KIF5C – Kinesin heavy chain isoform 5C, Homo sapiens (entries 1 to 169 of 339)

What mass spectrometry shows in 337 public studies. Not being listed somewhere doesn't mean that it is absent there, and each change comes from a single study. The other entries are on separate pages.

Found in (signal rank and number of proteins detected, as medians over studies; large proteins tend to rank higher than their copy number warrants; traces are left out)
* iPSC-derived neural cells — no. 110 of 8300 (1 study)
* pluripotent stem cell-derived neurons — no. 110 of 4100 (1 study)
* frontal lobe — no. 120 of 3000 (1 study)
* induced neurons — no. 180 of 5900 (5 studies, 89 to 280)
* premotor cortex — no. 140 of 3700 (1 study)
* iPSC-derived cortical neurons — no. 190 of 5500 (2 studies, 49 to 340)
* iPSC-derived neuronal cells — no. 240 of 7600 (1 study)
* cortical organoids — no. 210 of 4800 (5 studies, 79 to 460)
* iPSC-derived neurons — no. 250 of 6600 (5 studies, 74 to 1200)
* hippocampal graft (Homo sapiens with Mus musculus) — no. 290 of 7600 (1 study)
* iPSC-derived dopaminergic neurons — no. 370 of 8800 (1 study)
* cortical neurons — no. 190 of 2200 (1 study)
* NB1 cells — no. 380 of 8300 (2 studies, 280 to 480)
* embryoid bodies — no. 380 of 7200 (1 study)
* midbrain organoids — no. 320 of 4400 (2 studies, 68 to 570)
* prefrontal cortex — no. 210 of 1600 (3 studies, 200 to 730)
* double-positive cells — no. 410 of 5800 (1 study)
* MAST109 cells — no. 510 of 8700 (1 study)
* neurons — no. 420 of 5800 (1 study)
* KCNR cells — no. 550 of 8700 (1 study)
* dorsolateral prefrontal cortex — no. 320 of 2800 (1 study)
* hippocampus — no. 400 of 4100 (4 studies, 190 to 670)
* Mast97 cells — no. 590 of 8700 (1 study)
* MO3.13 cells — no. 260 of 1700 (2 studies, 140 to 390)
* substantia nigra — no. 540 of 4800 (3 studies, 290 to 700)
* entorhinal cortex — no. 540 of 4800 (1 study)
* perirhinal cortex — no. 570 of 4900 (1 study)
* temporal cortex — no. 600 of 4800 (2 studies, 590 to 600)
* medulloblastoma — no. 780 of 7700 (2 studies, 600 to 960)
* cerebellum — no. 540 of 3700 (5 studies, 230 to 1100)
* SK-N-BE(2) cells (Homo sapiens with Human alphaherpesvirus 3) — no. 700 of 5600 (1 study)
* cerebellar cortex — no. 360 of 1500 (1 study)
* CA1 region of hippocampus — no. 680 of 5300 (1 study)
* iPSC-derived midbrain dopaminergic neurons — no. 780 of 6800 (2 studies, 760 to 810)
* brain — no. 670 of 4900 (4 studies, 580 to 870)
* aortic smooth muscle cells — no. 690 of 5300 (1 study)
* pancreatic β-like cell spheroids — no. 480 of 2400 (1 study)
* SH-SY5Y cells — no. 830 of 7100 (15 studies, middle half 740 to 1200)
* telencephalic organoids — no. 760 of 5900 (1 study)
* stool — no. 190 of 370 (1 study)
* trophectoderm-like cells — no. 930 of 8600 (1 study)
* medulloblastoma tumor — no. 980 of 8300 (1 study)
* cerebral cortex — no. 850 of 5500 (5 studies, 300 to 920)
* SEM cells — no. 1000 of 8100 (1 study)
* skeletal muscle organoids — no. 350 of 920 (1 study)
* hESC-derived organoids — no. 980 of 7200 (1 study)
* cerebral organoids — no. 880 of 5700 (8 studies, middle half 380 to 1100)
* IMR-32 cells — no. 660 of 3200 (1 study)
* parietal cortex — no. 720 of 3700 (1 study)
* medulla oblongata — no. 640 of 2900 (1 study)
* testis — no. 750 of 3900 (2 studies, 200 to 1300)
* chorionic villi — no. 470 of 1500 (1 study)
* PSN1 cells — no. 1100 of 8900 (1 study)
* sperm — no. 860 of 5000 (3 studies, 800 to 1400)
* brainstem organoids — no. 670 of 3000 (1 study)
* frontal cortex — no. 740 of 3700 (5 studies, 290 to 950)
* high-grade glioma — no. 840 of 4600 (1 study)
* temporal lobe — no. 770 of 3800 (1 study)
* sensorimotor cortex — no. 720 of 3200 (1 study)
* occipital cortex — no. 790 of 3800 (1 study)
* Merkel cell carcinoma xenograft tumor (Homo sapiens with Mus musculus) — no. 1300 of 11000 (1 study)
* white matter — no. 580 of 2000 (6 studies, 360 to 930)
* iPSC-derived astrocytes (Homo sapiens with JC polyomavirus) — no. 1100 of 7600 (1 study)
* middle temporal gyrus — no. 750 of 3200 (1 study)
* stem cell-derived islets — no. 900 of 4700 (1 study)
* pancreatic neuroendocrine neoplasm — no. 1100 of 7000 (1 study)
* Purkinje cells — no. 800 of 3400 (1 study)
* brain organoids (Homo sapiens with Oropouche virus) — no. 1000 of 5200 (1 study)
* stem cell-derived cerebral organoids — no. 1100 of 5600 (1 study)
* NBL-S cells — no. 960 of 3900 (1 study)
* cortical plate — no. 810 of 2600 (1 study)
* neural stem cell spheroids — no. 820 of 2600 (1 study)
* pancreatic islets — no. 1300 of 6900 (1 study)
* brain microvascular endothelial cells — no. 1000 of 4100 (3 studies, 950 to 1200)
* B-ALL cells — no. 710 of 1800 (1 study)
* endometrium — no. 1000 of 4000 (1 study)
* thoracic aorta — no. 1400 of 6800 (1 study)
* spleen — no. 960 of 3200 (1 study)
* NT2 cells — no. 1400 of 6100 (2 studies, 1200 to 1500)
* H9 embryonic stem cells — no. 1200 of 4600 (1 study)
* glioblastoma tumor — no. 1000 of 3100 (1 study)
* anus — no. 900 of 2600 (1 study)
* glioblastoma cells — no. 1500 of 6800 (4 studies, 740 to 4600)
* cerebellar white matter — no. 540 of 890 (1 study)
* PeTa cells — no. 1100 of 3700 (1 study)
* meninges — no. 900 of 2400 (1 study)
* CHME3 cells — no. 1100 of 3800 (1 study)
* neural stem cells — no. 1700 of 8400 (2 studies, 1500 to 2000)
* skin fibroblasts — no. 1300 of 4500 (3 studies, 450 to 1600)
* pluripotent stem cells — no. 1400 of 5600 (1 study)
* induced pluripotent stem cells — no. 1600 of 7200 (17 studies, middle half 840 to 2200)
* subplate — no. 560 of 830 (1 study)
* differentiated neural progenitor cells — no. 1500 of 5900 (1 study)
* neural progenitor cells — no. 1600 of 6500 (4 studies, 490 to 2700)
* seminal vesicle — no. 860 of 1800 (1 study)
* striatum — no. 580 of 840 (1 study)
* appendix — no. 910 of 2000 (1 study)
* iPSC-derived cardiomyocytes — no. 1600 of 6200 (3 studies, 1400 to 1700)
* temporal artery — no. 1300 of 4200 (1 study)
* embryonic stem cells — no. 1700 of 7100 (6 studies, 520 to 3500)
* COR-L24 cells — no. 1900 of 8500 (1 study)
* occipital artery — no. 1400 of 4200 (1 study)
* LUHMES cells — no. 1500 of 4700 (2 studies, 1400 to 1500)
* motor cortex — no. 1200 of 3000 (1 study)
* VCaP cells — no. 1700 of 6300 (2 studies, 900 to 2500)
* GSC456 glioblastoma stem cells — no. 1800 of 7000 (1 study)
* foreskin fibroblasts — no. 2100 of 9000 (1 study)
* decidua — no. 980 of 1900 (1 study)
* placenta — no. 1100 of 2500 (1 study)
* neuroblastoma cells — no. 1400 of 3800 (1 study)
* brainstem — no. 1500 of 4000 (1 study)
* MKL-1 cells (Homo sapiens with Merkel cell polyomavirus) — no. 1500 of 3900 (1 study)
* HEK293T cells — no. 2000 of 7300 (15 studies, middle half 1300 to 3100)
* iPS cells — no. 2000 of 7100 (2 studies, 1200 to 2800)
* retina — no. 1500 of 4100 (2 studies, 1000 to 2000)
* OCI cells — no. 1200 of 2600 (1 study)
* C-33 A cells — no. 910 of 1400 (1 study)
* amygdala — no. 1000 of 1700 (1 study)
* olfactory bulb — no. 1400 of 3000 (2 studies, 910 to 1800)
* WaGa cells (Homo sapiens with Merkel cell polyomavirus) — no. 1600 of 4200 (1 study)
* SiHa cells — no. 970 of 1400 (1 study)
* iPSC-derived midbrain progenitor cells — no. 2100 of 6700 (1 study)
* SK-N-BE(2) cells — no. 2100 of 6600 (2 studies, 630 to 3600)
* MCF7 cells — no. 1500 of 3400 (8 studies, middle half 1300 to 1800)
* U251 cells — no. 2200 of 6600 (2 studies, 980 to 3400)
* exocrine pancreas parenchyma — no. 2000 of 5900 (1 study)
* tonsil — no. 1300 of 2200 (1 study)
* pheochromocytoma cells — no. 1600 of 3600 (1 study)
* NT2-D1 cells — no. 1900 of 4800 (1 study)
* heart — no. 1200 of 2000 (1 study)
* 1321N1 cells — no. 2800 of 11000 (1 study)
* craniopharyngioma — no. 1600 of 3600 (1 study)
* BE(2)-C cells — no. 2400 of 7400 (1 study)
* trophoblast stem cells — no. 1800 of 4400 (1 study)
* prostate — no. 1900 of 4700 (2 studies, 1000 to 2800)
* ReN-derived astrocytes — no. 1300 of 2300 (1 study)
* iPSC-derived cardiac cells — no. 2400 of 6800 (1 study)
* HAP1 cells — no. 2400 of 7100 (9 studies, middle half 2000 to 2700)
* thyroid — no. 1300 of 2100 (2 studies, 1200 to 1400)
* TT cells — no. 2600 of 8100 (1 study)
* ventricular zone — no. 1500 of 2600 (1 study)
* iPSC-derived astrocytes — no. 2400 of 6100 (2 studies, 2200 to 2500)
* NLF cells — no. 1800 of 3600 (1 study)
* diffuse intrinsic pontine glioma cells — no. 1600 of 2600 (1 study)
* T24 cells — no. 2800 of 7700 (2 studies, 2400 to 3100)
* HT-29 cells — no. 3000 of 8600 (2 studies, 700 to 5200)
* MCF7-TR cells — no. 1800 of 3100 (1 study)
* lung tumor — no. 2600 of 6800 (2 studies, 1900 to 3400)
* hCMEC/D3 cells — no. 1900 of 3200 (1 study)
* U2OS cells — no. 3000 of 8100 (4 studies, 900 to 5500)
* HEK293 cells — no. 2800 of 7100 (24 studies, middle half 2100 to 4100)
* HUVEC-CS cells — no. 2600 of 5900 (1 study)
* teratoma — no. 2000 of 3400 (1 study)
* ChiPS4 cells — no. 2200 of 3900 (1 study)
* dentate gyrus — no. 2600 of 4900 (1 study)
* glioma stem cells — no. 3400 of 8500 (2 studies, 2600 to 4100)
* pancreatic stroma — no. 2700 of 5300 (1 study)
* choroid plexus organoids — no. 3000 of 6300 (1 study)
* BeWo b30 cells — no. 2400 of 4000 (1 study)
* Flp-In T-REx 293 cells — no. 3500 of 8300 (1 study)
* NCI-H660 cells — no. 3700 of 9500 (1 study)
* patient-derived glioblastoma cells — no. 2500 of 4100 (1 study)
* HEK293 Flp-In cells — no. 3500 of 8400 (1 study)
* SK-N-SH cells (Homo sapiens with Severe acute respiratory syndrome coronavirus 2) — no. 2600 of 4600 (1 study)
* lentoid bodies — no. 3600 of 8700 (1 study)
* U-87 MG cells — no. 3600 of 7900 (2 studies, 3300 to 3800)
* SK-N-BE(2)-C cells — no. 2800 of 4700 (1 study)
* SK-MEL-147 cells — no. 3700 of 8000 (1 study)
* lung — no. 3100 of 5600 (2 studies, 1500 to 4700)